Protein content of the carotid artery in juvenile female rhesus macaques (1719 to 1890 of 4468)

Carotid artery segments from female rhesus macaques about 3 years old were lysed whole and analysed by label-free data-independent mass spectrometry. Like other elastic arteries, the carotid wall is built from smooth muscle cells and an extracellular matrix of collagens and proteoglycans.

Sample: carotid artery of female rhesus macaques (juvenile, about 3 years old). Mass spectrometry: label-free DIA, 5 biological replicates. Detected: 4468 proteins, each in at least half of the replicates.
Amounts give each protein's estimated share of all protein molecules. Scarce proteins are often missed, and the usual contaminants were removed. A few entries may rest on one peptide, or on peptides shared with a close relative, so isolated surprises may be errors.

{"Gene or accession": "PSMD7", "Protein id": "F6TS39", "Description": "26S proteasome non-ATPase regulatory subunit 7", "Amount (ppm)": 14, "Detected in": "5/5"}
{"Gene or accession": "IARS", "Protein id": "H9EVI5", "Description": "Isoleucine--tRNA ligase, cytoplasmic", "Amount (ppm)": 14, "Detected in": "5/5"}
{"Gene or accession": "EFTUD2", "Protein id": "G7NIZ0", "Description": "116 kDa U5 small nuclear ribonucleoprotein component", "Amount (ppm)": 14, "Detected in": "5/5"}
{"Gene or accession": "CLTCL1", "Protein id": "A0A1D5RG48", "Description": "Clathrin heavy chain", "Amount (ppm)": 14, "Detected in": "5/5"}
{"Gene or accession": "CPXM2", "Protein id": "F6W9K4", "Description": "Inactive carboxypeptidase-like protein X2", "Amount (ppm)": 14, "Detected in": "5/5"}
{"Gene or accession": "SUN2", "Protein id": "I2CYJ6", "Description": "SUN domain-containing protein 2 isoform b", "Amount (ppm)": 14, "Detected in": "5/5"}
{"Gene or accession": "PSMD1", "Protein id": "H9FXF7", "Description": "26S proteasome non-ATPase regulatory subunit 1", "Amount (ppm)": 14, "Detected in": "5/5"}
{"Gene or accession": "TARDBP", "Protein id": "H9EMX3", "Description": "TAR DNA-binding protein 43", "Amount (ppm)": 14, "Detected in": "5/5"}
{"Gene or accession": "F7H802", "Protein id": "F7H802", "Description": "", "Amount (ppm)": 14, "Detected in": "5/5"}
{"Gene or accession": "A0A1D5QMC0", "Protein id": "A0A1D5QMC0", "Description": "", "Amount (ppm)": 14, "Detected in": "5/5"}
{"Gene or accession": "SMU1", "Protein id": "F6WPA8", "Description": "WD40 repeat-containing protein SMU1", "Amount (ppm)": 14, "Detected in": "5/5"}
{"Gene or accession": "Mamu-AG4", "Protein id": "Q5TM80", "Description": "CDS", "Amount (ppm)": 14, "Detected in": "5/5"}
{"Gene or accession": "LYNX1", "Protein id": "P0DP62", "Description": "Ly-6/neurotoxin-like protein 1", "Amount (ppm)": 14, "Detected in": "5/5"}
{"Gene or accession": "A0A1D5QV29", "Protein id": "A0A1D5QV29", "Description": "", "Amount (ppm)": 14, "Detected in": "5/5"}
{"Gene or accession": "A0A1D5R907", "Protein id": "A0A1D5R907", "Description": "", "Amount (ppm)": 14, "Detected in": "5/5"}
{"Gene or accession": "EEA1", "Protein id": "A0A1D5RFK5", "Description": "Early endosome antigen 1", "Amount (ppm)": 14, "Detected in": "5/5"}
{"Gene or accession": "EIF2S2", "Protein id": "H9FCG7", "Description": "Eukaryotic translation initiation factor 2 subunit 2", "Amount (ppm)": 14, "Detected in": "5/5"}
{"Gene or accession": "DAP", "Protein id": "H9FQM1", "Description": "Death-associated protein 1", "Amount (ppm)": 14, "Detected in": "5/5"}
{"Gene or accession": "DCTN4", "Protein id": "F7AQ61", "Description": "Dynactin subunit 4", "Amount (ppm)": 14, "Detected in": "5/5"}
{"Gene or accession": "COPE", "Protein id": "A0A1D5QQ24", "Description": "Coatomer subunit epsilon", "Amount (ppm)": 14, "Detected in": "5/5"}
{"Gene or accession": "SERPINA6", "Protein id": "F7F6V9", "Description": "Corticosteroid-binding globulin", "Amount (ppm)": 14, "Detected in": "5/5"}
{"Gene or accession": "A0A1D5Q782", "Protein id": "A0A1D5Q782", "Description": "", "Amount (ppm)": 14, "Detected in": "5/5"}
{"Gene or accession": "DYNLL2", "Protein id": "H9ELW3", "Description": "Dynein light chain", "Amount (ppm)": 14, "Detected in": "5/5"}
{"Gene or accession": "GPC6", "Protein id": "A0A1D5Q5G4", "Description": "Glypican 6", "Amount (ppm)": 14, "Detected in": "5/5"}
{"Gene or accession": "A0A1D5QC65", "Protein id": "A0A1D5QC65", "Description": "", "Amount (ppm)": 14, "Detected in": "5/5"}
{"Gene or accession": "KARS", "Protein id": "F6TVH1", "Description": "Lysine--tRNA ligase", "Amount (ppm)": 14, "Detected in": "5/5"}
{"Gene or accession": "SNCG", "Protein id": "G7N202", "Description": "Gamma-synuclein", "Amount (ppm)": 14, "Detected in": "5/5"}
{"Gene or accession": "A0A1D5QZD8", "Protein id": "A0A1D5QZD8", "Description": "", "Amount (ppm)": 14, "Detected in": "5/5"}
{"Gene or accession": "A0A1D5QWN5", "Protein id": "A0A1D5QWN5", "Description": "Ig-like domain-containing protein", "Amount (ppm)": 14, "Detected in": "3/5"}
{"Gene or accession": "F6Z6Q9", "Protein id": "F6Z6Q9", "Description": "", "Amount (ppm)": 14, "Detected in": "5/5"}
{"Gene or accession": "PFDN5", "Protein id": "F7HTC8", "Description": "Prefoldin subunit 5", "Amount (ppm)": 14, "Detected in": "5/5"}
{"Gene or accession": "COL4A5", "Protein id": "A0A1D5QHT1", "Description": "Collagen type IV alpha 5 chain", "Amount (ppm)": 14, "Detected in": "5/5"}
{"Gene or accession": "TECR", "Protein id": "H9F221", "Description": "Very-long-chain enoyl-CoA reductase", "Amount (ppm)": 14, "Detected in": "5/5"}
{"Gene or accession": "SRSF11", "Protein id": "F6RMA5", "Description": "Serine and arginine rich splicing factor 11", "Amount (ppm)": 14, "Detected in": "5/5"}
{"Gene or accession": "EGK_09507", "Protein id": "G7NK86", "Description": "AFG3-like protein 2", "Amount (ppm)": 14, "Detected in": "5/5"}
{"Gene or accession": "NFIB", "Protein id": "F6PST0", "Description": "Nuclear factor 1", "Amount (ppm)": 14, "Detected in": "5/5"}
{"Gene or accession": "CRYL1", "Protein id": "F6S471", "Description": "L-gulonate 3-dehydrogenase", "Amount (ppm)": 14, "Detected in": "5/5"}
{"Gene or accession": "RABEP1", "Protein id": "A0A1D5R8Y3", "Description": "Rab GTPase-binding effector protein 1", "Amount (ppm)": 14, "Detected in": "5/5"}
{"Gene or accession": "IDH3G", "Protein id": "A0A1D5QTA6", "Description": "Isocitrate dehydrogenase [NAD] subunit, mitochondrial", "Amount (ppm)": 14, "Detected in": "5/5"}
{"Gene or accession": "CADM3", "Protein id": "G7ME45", "Description": "Cell adhesion molecule 3", "Amount (ppm)": 14, "Detected in": "5/5"}
{"Gene or accession": "PITPNB", "Protein id": "F7G7C4", "Description": "Phosphatidylinositol transfer protein beta isoform", "Amount (ppm)": 14, "Detected in": "5/5"}
{"Gene or accession": "LTF", "Protein id": "F7BYZ5", "Description": "Lactotransferrin", "Amount (ppm)": 14, "Detected in": "5/5"}
{"Gene or accession": "LIN7C", "Protein id": "F7DL15", "Description": "Protein lin-7 homolog", "Amount (ppm)": 14, "Detected in": "5/5"}
{"Gene or accession": "APOBEC2", "Protein id": "F7H6K4", "Description": "mRNA(cytosine(6666)) deaminase", "Amount (ppm)": 14, "Detected in": "5/5"}
{"Gene or accession": "EIF2S1", "Protein id": "F7EFD7", "Description": "Eukaryotic translation initiation factor 2 subunit 1", "Amount (ppm)": 14, "Detected in": "5/5"}
{"Gene or accession": "EGK_00315", "Protein id": "G7MHC5", "Description": "MICOS complex subunit MIC10", "Amount (ppm)": 14, "Detected in": "4/5"}
{"Gene or accession": "ARHGAP35", "Protein id": "A0A1D5QQ64", "Description": "Rho GTPase-activating protein 35", "Amount (ppm)": 14, "Detected in": "5/5"}
{"Gene or accession": "SUGT1", "Protein id": "H9ERY9", "Description": "Protein SGT1 homolog", "Amount (ppm)": 14, "Detected in": "5/5"}
{"Gene or accession": "F6QMA3", "Protein id": "F6QMA3", "Description": "", "Amount (ppm)": 14, "Detected in": "5/5"}
{"Gene or accession": "ACY1", "Protein id": "H9EWL7", "Description": "Aminoacylase-1", "Amount (ppm)": 14, "Detected in": "5/5"}
{"Gene or accession": "BDH1", "Protein id": "G7MKG3", "Description": "D-beta-hydroxybutyrate dehydrogenase, mitochondrial", "Amount (ppm)": 14, "Detected in": "5/5"}
{"Gene or accession": "DYNC1LI2", "Protein id": "A0A1D5RCQ6", "Description": "Dynein light intermediate chain", "Amount (ppm)": 14, "Detected in": "5/5"}
{"Gene or accession": "A0A1D5QX89", "Protein id": "A0A1D5QX89", "Description": "", "Amount (ppm)": 14, "Detected in": "5/5"}
{"Gene or accession": "UBQLN1", "Protein id": "G7NGE8", "Description": "Ubiquilin 1", "Amount (ppm)": 14, "Detected in": "5/5"}
{"Gene or accession": "HIP1", "Protein id": "F7EPS9", "Description": "Huntingtin-interacting protein 1", "Amount (ppm)": 13, "Detected in": "5/5"}
{"Gene or accession": "BTK", "Protein id": "F7BGN5", "Description": "Mitochondrial import inner membrane translocase subunit", "Amount (ppm)": 13, "Detected in": "5/5"}
{"Gene or accession": "MPP1", "Protein id": "F6W130", "Description": "55 kDa erythrocyte membrane protein", "Amount (ppm)": 13, "Detected in": "5/5"}
{"Gene or accession": "SAFB", "Protein id": "A0A1D5QFS4", "Description": "Scaffold attachment factor B", "Amount (ppm)": 13, "Detected in": "5/5"}
{"Gene or accession": "A0A1D5QNX0", "Protein id": "A0A1D5QNX0", "Description": "Small ribosomal subunit protein eS17", "Amount (ppm)": 13, "Detected in": "5/5"}
{"Gene or accession": "EGK_04259", "Protein id": "G7N5T5", "Description": "Cytochrome c oxidase subunit", "Amount (ppm)": 13, "Detected in": "5/5"}
{"Gene or accession": "CTSZ", "Protein id": "G7N4B3", "Description": "Cathepsin Z", "Amount (ppm)": 13, "Detected in": "5/5"}
{"Gene or accession": "LEMD2", "Protein id": "F7E2J4", "Description": "LEM domain-containing protein 2", "Amount (ppm)": 13, "Detected in": "5/5"}
{"Gene or accession": "EGK_19726", "Protein id": "G7N256", "Description": "SEC24 homolog C, COPII coat complex component", "Amount (ppm)": 13, "Detected in": "5/5"}
{"Gene or accession": "A0A1D5RDY2", "Protein id": "A0A1D5RDY2", "Description": "", "Amount (ppm)": 13, "Detected in": "5/5"}
{"Gene or accession": "SCP2", "Protein id": "F6YE32", "Description": "Sterol carrier protein 2", "Amount (ppm)": 13, "Detected in": "5/5"}
{"Gene or accession": "CFAP44", "Protein id": "F6YHK3", "Description": "Cilia- and flagella-associated protein 44", "Amount (ppm)": 13, "Detected in": "4/5"}
{"Gene or accession": "A0A1D5Q121", "Protein id": "A0A1D5Q121", "Description": "", "Amount (ppm)": 13, "Detected in": "5/5"}
{"Gene or accession": "A0A1D5QQW2", "Protein id": "A0A1D5QQW2", "Description": "", "Amount (ppm)": 13, "Detected in": "5/5"}
{"Gene or accession": "G7MTQ3", "Protein id": "G7MTQ3", "Description": "", "Amount (ppm)": 13, "Detected in": "5/5"}
{"Gene or accession": "L1CAM", "Protein id": "F7FEV5", "Description": "Neural cell adhesion molecule L1", "Amount (ppm)": 13, "Detected in": "5/5"}
{"Gene or accession": "A0A1D5RL49", "Protein id": "A0A1D5RL49", "Description": "", "Amount (ppm)": 13, "Detected in": "5/5"}
{"Gene or accession": "KPNA1", "Protein id": "A0A1D5QJL1", "Description": "Importin subunit alpha", "Amount (ppm)": 13, "Detected in": "5/5"}
{"Gene or accession": "PITHD1", "Protein id": "F7CKL5", "Description": "PITH domain-containing protein 1", "Amount (ppm)": 13, "Detected in": "5/5"}
{"Gene or accession": "ARL8B", "Protein id": "F7F1D7", "Description": "ADP-ribosylation factor-like protein 8B", "Amount (ppm)": 13, "Detected in": "5/5"}
{"Gene or accession": "DOCK11", "Protein id": "F7D203", "Description": "Dedicator of cytokinesis 11", "Amount (ppm)": 13, "Detected in": "5/5"}
{"Gene or accession": "EGK_11560", "Protein id": "G7ML26", "Description": "Protein kinase C delta type", "Amount (ppm)": 13, "Detected in": "5/5"}
{"Gene or accession": "A0A1I7Q468", "Protein id": "A0A1I7Q468", "Description": "", "Amount (ppm)": 13, "Detected in": "5/5"}
{"Gene or accession": "A0A1D5QPG0", "Protein id": "A0A1D5QPG0", "Description": "", "Amount (ppm)": 13, "Detected in": "5/5"}
{"Gene or accession": "HPRT1", "Protein id": "H9EQK3", "Description": "Hypoxanthine phosphoribosyltransferase", "Amount (ppm)": 13, "Detected in": "5/5"}
{"Gene or accession": "RALB", "Protein id": "A0A1D5R129", "Description": "small monomeric GTPase", "Amount (ppm)": 13, "Detected in": "5/5"}
{"Gene or accession": "A0A1D5Q0I4", "Protein id": "A0A1D5Q0I4", "Description": "", "Amount (ppm)": 13, "Detected in": "5/5"}
{"Gene or accession": "NUBP1", "Protein id": "F7BT11", "Description": "Cytosolic Fe-S cluster assembly factor NUBP1", "Amount (ppm)": 13, "Detected in": "5/5"}
{"Gene or accession": "A0A1D5QDE4", "Protein id": "A0A1D5QDE4", "Description": "", "Amount (ppm)": 13, "Detected in": "5/5"}
{"Gene or accession": "NIT1", "Protein id": "F6V145", "Description": "Deaminated glutathione amidase", "Amount (ppm)": 13, "Detected in": "5/5"}
{"Gene or accession": "EGK_12329", "Protein id": "G7NQR3", "Description": "Tryptase alpha-1", "Amount (ppm)": 13, "Detected in": "5/5"}
{"Gene or accession": "MATR3", "Protein id": "F7CYK2", "Description": "Matrin-3", "Amount (ppm)": 13, "Detected in": "5/5"}
{"Gene or accession": "SPTA1", "Protein id": "F7HJP2", "Description": "Spectrin alpha chain, erythrocytic 1", "Amount (ppm)": 13, "Detected in": "5/5"}
{"Gene or accession": "IL34", "Protein id": "F6U115", "Description": "Interleukin-34", "Amount (ppm)": 13, "Detected in": "5/5"}
{"Gene or accession": "IDH3B", "Protein id": "F6URC2", "Description": "Isocitrate dehydrogenase [NAD] subunit, mitochondrial", "Amount (ppm)": 13, "Detected in": "5/5"}
{"Gene or accession": "H2AC12", "Protein id": "A0A1D5QRS2", "Description": "Histone H2A", "Amount (ppm)": 13, "Detected in": "5/5"}
{"Gene or accession": "PMPCA", "Protein id": "F7DRX8", "Description": "Mitochondrial-processing peptidase subunit alpha", "Amount (ppm)": 13, "Detected in": "5/5"}
{"Gene or accession": "EGK_00497", "Protein id": "G7MI82", "Description": "Importin subunit alpha", "Amount (ppm)": 13, "Detected in": "5/5"}
{"Gene or accession": "TMEM11", "Protein id": "F6UDS1", "Description": "Transmembrane protein 11", "Amount (ppm)": 13, "Detected in": "5/5"}
{"Gene or accession": "F6V585", "Protein id": "F6V585", "Description": "", "Amount (ppm)": 13, "Detected in": "5/5"}
{"Gene or accession": "NTPCR", "Protein id": "H9ZEC8", "Description": "Cancer-related nucleoside-triphosphatase", "Amount (ppm)": 13, "Detected in": "5/5"}
{"Gene or accession": "API5", "Protein id": "A0A1D5R2W1", "Description": "Apoptosis inhibitor 5", "Amount (ppm)": 13, "Detected in": "5/5"}
{"Gene or accession": "A0A1D5R5X7", "Protein id": "A0A1D5R5X7", "Description": "", "Amount (ppm)": 13, "Detected in": "5/5"}
{"Gene or accession": "AP2M1", "Protein id": "A0A1D5QBS6", "Description": "AP-2 complex subunit mu", "Amount (ppm)": 13, "Detected in": "5/5"}
{"Gene or accession": "NDUFA12", "Protein id": "A0A1D5R6K9", "Description": "NADH dehydrogenase [ubiquinone] 1 alpha subcomplex subunit 12", "Amount (ppm)": 13, "Detected in": "5/5"}
{"Gene or accession": "F6W8T6", "Protein id": "F6W8T6", "Description": "", "Amount (ppm)": 13, "Detected in": "5/5"}
{"Gene or accession": "SLC25A12", "Protein id": "F7F2U3", "Description": "Calcium-binding mitochondrial carrier protein Aralar1", "Amount (ppm)": 13, "Detected in": "5/5"}
{"Gene or accession": "LAMA2", "Protein id": "F7H3A8", "Description": "Laminin subunit alpha-2", "Amount (ppm)": 13, "Detected in": "4/5"}
{"Gene or accession": "EGK_14797", "Protein id": "G7MRR3", "Description": "Man1/Src1-like C-terminal domain-containing protein", "Amount (ppm)": 13, "Detected in": "5/5"}
{"Gene or accession": "ITGB5", "Protein id": "F7GE04", "Description": "Integrin beta", "Amount (ppm)": 13, "Detected in": "5/5"}
{"Gene or accession": "XPO1", "Protein id": "F6ZZ03", "Description": "Exportin-1", "Amount (ppm)": 13, "Detected in": "5/5"}
{"Gene or accession": "A0A1D5Q5D5", "Protein id": "A0A1D5Q5D5", "Description": "", "Amount (ppm)": 13, "Detected in": "5/5"}
{"Gene or accession": "F6U3G9", "Protein id": "F6U3G9", "Description": "", "Amount (ppm)": 13, "Detected in": "5/5"}
{"Gene or accession": "LBP", "Protein id": "F6T094", "Description": "Lipopolysaccharide-binding protein", "Amount (ppm)": 13, "Detected in": "5/5"}
{"Gene or accession": "EGK_00378", "Protein id": "G7MHN1", "Description": "Serine/arginine-rich splicing factor 10", "Amount (ppm)": 13, "Detected in": "5/5"}
{"Gene or accession": "SLC25A10", "Protein id": "F7H0R4", "Description": "Mitochondrial dicarboxylate carrier", "Amount (ppm)": 13, "Detected in": "5/5"}
{"Gene or accession": "PXN", "Protein id": "A0A1D5RC46", "Description": "Paxillin", "Amount (ppm)": 13, "Detected in": "5/5"}
{"Gene or accession": "EGK_07189", "Protein id": "G7NF70", "Description": "Protein transport protein sec16", "Amount (ppm)": 13, "Detected in": "5/5"}
{"Gene or accession": "A0A1D5QE69", "Protein id": "A0A1D5QE69", "Description": "", "Amount (ppm)": 13, "Detected in": "5/5"}
{"Gene or accession": "HEBP2", "Protein id": "F7H872", "Description": "Heme-binding protein 2", "Amount (ppm)": 13, "Detected in": "5/5"}
{"Gene or accession": "RPS24", "Protein id": "A0A1D5Q0L7", "Description": "40S ribosomal protein S24", "Amount (ppm)": 13, "Detected in": "5/5"}
{"Gene or accession": "A0A1D5R3X8", "Protein id": "A0A1D5R3X8", "Description": "", "Amount (ppm)": 13, "Detected in": "5/5"}
{"Gene or accession": "AVIL", "Protein id": "F7GJN7", "Description": "Advillin", "Amount (ppm)": 13, "Detected in": "4/5"}
{"Gene or accession": "A0A1D5Q7J2", "Protein id": "A0A1D5Q7J2", "Description": "", "Amount (ppm)": 13, "Detected in": "5/5"}
{"Gene or accession": "QPRT", "Protein id": "A0A1D5RE81", "Description": "Nicotinate-nucleotide pyrophosphorylase [carboxylating]", "Amount (ppm)": 13, "Detected in": "5/5"}
{"Gene or accession": "HNRNPF", "Protein id": "F6UEF5", "Description": "Heterogeneous nuclear ribonucleoprotein F", "Amount (ppm)": 13, "Detected in": "5/5"}
{"Gene or accession": "VAPB", "Protein id": "F7ATW4", "Description": "VAMP associated protein B and C", "Amount (ppm)": 13, "Detected in": "5/5"}
{"Gene or accession": "ATG3", "Protein id": "F7D7B0", "Description": "Ubiquitin-like-conjugating enzyme ATG3", "Amount (ppm)": 13, "Detected in": "5/5"}
{"Gene or accession": "NDUFC2", "Protein id": "F7HK78", "Description": "NADH dehydrogenase [ubiquinone] 1 subunit C2", "Amount (ppm)": 13, "Detected in": "5/5"}
{"Gene or accession": "A0A1D5QBM9", "Protein id": "A0A1D5QBM9", "Description": "", "Amount (ppm)": 13, "Detected in": "5/5"}
{"Gene or accession": "A0A1D5Q182", "Protein id": "A0A1D5Q182", "Description": "", "Amount (ppm)": 13, "Detected in": "5/5"}
{"Gene or accession": "LOC719242", "Protein id": "F7BSX3", "Description": "Large ribosomal subunit protein eL20", "Amount (ppm)": 13, "Detected in": "5/5"}
{"Gene or accession": "DDX60", "Protein id": "F7FXI3", "Description": "RNA helicase", "Amount (ppm)": 13, "Detected in": "5/5"}
{"Gene or accession": "MCU", "Protein id": "A0A1D5QDI3", "Description": "Calcium uniporter protein", "Amount (ppm)": 13, "Detected in": "5/5"}
{"Gene or accession": "EGK_06335", "Protein id": "G7NDJ4", "Description": "Very-long-chain 3-oxoacyl-CoA reductase", "Amount (ppm)": 12, "Detected in": "5/5"}
{"Gene or accession": "POLR2H", "Protein id": "A0A1D5Q6K1", "Description": "DNA-directed RNA polymerases I, II, and III subunit RPABC3", "Amount (ppm)": 12, "Detected in": "5/5"}
{"Gene or accession": "GMDS", "Protein id": "F6W0W9", "Description": "GDP-mannose 4,6 dehydratase", "Amount (ppm)": 12, "Detected in": "5/5"}
{"Gene or accession": "IGF2R", "Protein id": "F6RDI1", "Description": "Cation-independent mannose-6-phosphate receptor", "Amount (ppm)": 12, "Detected in": "5/5"}
{"Gene or accession": "F7ADC4", "Protein id": "F7ADC4", "Description": "", "Amount (ppm)": 12, "Detected in": "5/5"}
{"Gene or accession": "LRPPRC", "Protein id": "H9FNG0", "Description": "Leucine-rich PPR motif-containing protein, mitochondrial", "Amount (ppm)": 12, "Detected in": "5/5"}
{"Gene or accession": "EIF3D", "Protein id": "A0A1D5Q459", "Description": "Eukaryotic translation initiation factor 3 subunit D", "Amount (ppm)": 12, "Detected in": "5/5"}
{"Gene or accession": "A0A1D5Q9I3", "Protein id": "A0A1D5Q9I3", "Description": "", "Amount (ppm)": 12, "Detected in": "5/5"}
{"Gene or accession": "FN3KRP", "Protein id": "F7FYS5", "Description": "protein-ribulosamine 3-kinase", "Amount (ppm)": 12, "Detected in": "5/5"}
{"Gene or accession": "F7FLE8", "Protein id": "F7FLE8", "Description": "", "Amount (ppm)": 12, "Detected in": "5/5"}
{"Gene or accession": "F7AD80", "Protein id": "F7AD80", "Description": "", "Amount (ppm)": 12, "Detected in": "5/5"}
{"Gene or accession": "F7CSP8", "Protein id": "F7CSP8", "Description": "", "Amount (ppm)": 12, "Detected in": "3/5"}
{"Gene or accession": "A0A0H4LFP0", "Protein id": "A0A0H4LFP0", "Description": "Immunglobulin light chain variable region", "Amount (ppm)": 12, "Detected in": "4/5"}
{"Gene or accession": "A0A1D5Q4Q7", "Protein id": "A0A1D5Q4Q7", "Description": "", "Amount (ppm)": 12, "Detected in": "5/5"}
{"Gene or accession": "MTDH", "Protein id": "A0A1D5QDU1", "Description": "Metadherin", "Amount (ppm)": 12, "Detected in": "5/5"}
{"Gene or accession": "COTL1", "Protein id": "F7F1L7", "Description": "Coactosin-like protein", "Amount (ppm)": 12, "Detected in": "5/5"}
{"Gene or accession": "SGTB", "Protein id": "F6WDT2", "Description": "Small glutamine-rich tetratricopeptide repeat-containing protein beta", "Amount (ppm)": 12, "Detected in": "5/5"}
{"Gene or accession": "A0A1D5QSQ9", "Protein id": "A0A1D5QSQ9", "Description": "", "Amount (ppm)": 12, "Detected in": "5/5"}
{"Gene or accession": "HSP90AA1", "Protein id": "H9F7Z4", "Description": "Heat shock protein HSP 90-alpha isoform 2", "Amount (ppm)": 12, "Detected in": "5/5"}
{"Gene or accession": "ATXN2", "Protein id": "A0A1D5QAR8", "Description": "Ataxin 2", "Amount (ppm)": 12, "Detected in": "4/5"}
{"Gene or accession": "DERL1", "Protein id": "A0A1D5QL17", "Description": "Derlin", "Amount (ppm)": 12, "Detected in": "5/5"}
{"Gene or accession": "TIMP3", "Protein id": "G1K371", "Description": "Metalloproteinase inhibitor 3", "Amount (ppm)": 12, "Detected in": "5/5"}
{"Gene or accession": "CAMK2D", "Protein id": "F6UHD3", "Description": "calcium/calmodulin-dependent protein kinase", "Amount (ppm)": 12, "Detected in": "5/5"}
{"Gene or accession": "RARS1", "Protein id": "F7ED88", "Description": "Arginine--tRNA ligase, cytoplasmic", "Amount (ppm)": 12, "Detected in": "5/5"}
{"Gene or accession": "PRXL2A", "Protein id": "H9Z3J8", "Description": "Peroxiredoxin-like 2A", "Amount (ppm)": 12, "Detected in": "5/5"}
{"Gene or accession": "A0A1D5QJQ3", "Protein id": "A0A1D5QJQ3", "Description": "", "Amount (ppm)": 12, "Detected in": "5/5"}
{"Gene or accession": "A0A1D5RJA3", "Protein id": "A0A1D5RJA3", "Description": "", "Amount (ppm)": 12, "Detected in": "4/5"}
{"Gene or accession": "GMPPA", "Protein id": "A0A1D5QED6", "Description": "Mannose-1-phosphate guanylyltransferase regulatory subunit alpha", "Amount (ppm)": 12, "Detected in": "5/5"}
{"Gene or accession": "PRPS2", "Protein id": "H9EPZ0", "Description": "Ribose-phosphate pyrophosphokinase 2", "Amount (ppm)": 12, "Detected in": "5/5"}
{"Gene or accession": "A0A1D5Q6A8", "Protein id": "A0A1D5Q6A8", "Description": "", "Amount (ppm)": 12, "Detected in": "5/5"}
{"Gene or accession": "A0A1D5QUF4", "Protein id": "A0A1D5QUF4", "Description": "", "Amount (ppm)": 12, "Detected in": "5/5"}
{"Gene or accession": "ABLIM1", "Protein id": "A0A1D5QGW6", "Description": "Actin binding LIM protein 1", "Amount (ppm)": 12, "Detected in": "5/5"}
{"Gene or accession": "A0A1D5Q3P3", "Protein id": "A0A1D5Q3P3", "Description": "", "Amount (ppm)": 12, "Detected in": "5/5"}
{"Gene or accession": "EGK_09122", "Protein id": "G7NHH3", "Description": "Fatty acid synthase", "Amount (ppm)": 12, "Detected in": "5/5"}
{"Gene or accession": "H9FXN8", "Protein id": "H9FXN8", "Description": "", "Amount (ppm)": 12, "Detected in": "5/5"}
{"Gene or accession": "CHMP5", "Protein id": "A0A1D5Q4W1", "Description": "Charged multivesicular body protein 5", "Amount (ppm)": 12, "Detected in": "4/5"}
{"Gene or accession": "SLC66A3", "Protein id": "A0A1D5QUW0", "Description": "Solute carrier family 66 member 3", "Amount (ppm)": 12, "Detected in": "5/5"}
{"Gene or accession": "A0A1D5QS72", "Protein id": "A0A1D5QS72", "Description": "", "Amount (ppm)": 12, "Detected in": "5/5"}
{"Gene or accession": "SLC22A3", "Protein id": "F6TY97", "Description": "Solute carrier family 22 member 3", "Amount (ppm)": 12, "Detected in": "5/5"}
{"Gene or accession": "A0A1D5QKS3", "Protein id": "A0A1D5QKS3", "Description": "", "Amount (ppm)": 12, "Detected in": "5/5"}
{"Gene or accession": "F6SCE9", "Protein id": "F6SCE9", "Description": "", "Amount (ppm)": 12, "Detected in": "5/5"}
{"Gene or accession": "A0A1D5Q1D2", "Protein id": "A0A1D5Q1D2", "Description": "", "Amount (ppm)": 12, "Detected in": "5/5"}
{"Gene or accession": "ABHD16A", "Protein id": "F6QWX1", "Description": "Phosphatidylserine lipase ABHD16A", "Amount (ppm)": 12, "Detected in": "5/5"}
{"Gene or accession": "A0A1D5R7V7", "Protein id": "A0A1D5R7V7", "Description": "", "Amount (ppm)": 12, "Detected in": "5/5"}